**Chlorogenic acid**

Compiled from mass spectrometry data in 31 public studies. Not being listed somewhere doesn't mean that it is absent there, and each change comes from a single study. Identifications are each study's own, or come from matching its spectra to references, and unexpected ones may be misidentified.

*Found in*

urine (Homo sapiens): 3 studies
saliva (Homo sapiens): 2 studies
leaf (Lactuca sativa): 2 studies
stem (Solanum lycopersicum): 2 studies
plant tissue (Astragalus membranaceus): 1 study
plant tissue (Bergenia purpurascens): 1 study
leaf (Capsicum annuum): 1 study
plant tissue (Cinnamomum camphora): 1 study
plant tissue (Clematis chinensis): 1 study
plant tissue (Coffea arabica): 1 study
brewed coffee (Coffea arabica): 1 study
plant tissue (Coptis chinensis): 1 study
fruit (Cormus domestica): 1 study
plant tissue (Forsythia viridissima): 1 study
plant tissue (Hemerocallis fulva): 1 study
jejunum lumen (Homo sapiens): 1 study
plant tissue (Hypericum longistylum): 1 study
plant tissue (Ilex latifolia): 1 study
leaf (Ilex paraguariensis): 1 study
leaf (Ipomoea batatas): 1 study
plant tissue (Kadsura longipedunculata): 1 study
lettuce (Lactuca sativa): 1 study
whole plant (Leonurus japonicus): 1 study
fruit (Malus domestica): 1 study
old leaf (Malus domestica x Pyrus communis): 1 study
young leaf (Malus domestica x Pyrus communis): 1 study
several tissues (Michelia maudiae): 1 study
plant tissue (Morus alba): 1 study
cecal contents (Mus musculus): 1 study
colon mucosa (Mus musculus): 1 study
plant tissue (Nerium oleander): 1 study
leaf (Nicotiana benthamiana): 1 study
several tissues (Nyssa sinensis): 1 study
flag leaf (Oryza sativa): 1 study
leaf (Oryza sativa): 1 study
several tissues (Osmanthus fragrans): 1 study
spent coffee grounds (Paenibacillus alvei): 1 study
spent coffee grounds (Paenibacillus peoriae): 1 study
spent coffee grounds (Paenibacillus polymyxa): 1 study
leaf (Panicum maximum): 1 study
plant tissue (Phyllostachys edulis): 1 study
leaf (Piper): 1 study
plant tissue (Platycodon grandiflorus): 1 study
leaf (Populus tremula x Populus tremuloides): 1 study
plant tissue (Portulaca oleracea): 1 study
old leaf (Pyrus communis): 1 study
young leaf (Pyrus communis): 1 study
plant tissue (Quercus aliena): 1 study
plant tissue (Schisandra chinensis): 1 study
seedling (Solanum lycopersicum): 1 study
petiole (Solanum lycopersicum): 1 study
fruit (Solanum lycopersicum): 1 study
tuber skin (Solanum tuberosum with Colletotrichum coccodes): 1 study
several tissues (Solidago canadensis): 1 study
plant tissue (Stemona japonica): 1 study
fruit (Vaccinium corymbosum): 1 study
leaf (Zea mays with Cochliobolus heterostrophus): 1 study
shoot (Zea mays): 1 study
feces (microbial community with Homo sapiens): 1 study
tempeh (food fermentation metagenome): 1 study

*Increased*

Cochliobolus heterostrophus inoculation vs mock, both after heat stress and return to 28°C — leaves of 14-day-old maize plants — 1100-fold (n=4)

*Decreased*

2.0% PEG6000 vs no PEG6000 in wild type — leaves of in vitro cultured hybrid aspen T89 shoots — 2.8-fold (n=5)

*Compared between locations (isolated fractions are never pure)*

young leaf vs old leaf — Malus domestica — 6-fold lower (n=3)